# rdp1 Transcriptional activator protein rdp1, Schizosaccharomyces pombe

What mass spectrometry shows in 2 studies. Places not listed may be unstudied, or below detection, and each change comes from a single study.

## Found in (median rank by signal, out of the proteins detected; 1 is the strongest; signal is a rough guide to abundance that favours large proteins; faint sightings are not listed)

- cultured cells [no. 2000 of 3600 (1 study)]

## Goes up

- phosphate-free medium for 8 h vs before starvation, in Schizosaccharomyces pombe whole-cell lysates: 1.5×
- phosphate-free medium for 12 h vs before starvation, in Schizosaccharomyces pombe whole-cell lysates: 1.7×
- phosphate-free medium for 24 h vs before starvation, in Schizosaccharomyces pombe whole-cell lysates: 2.1×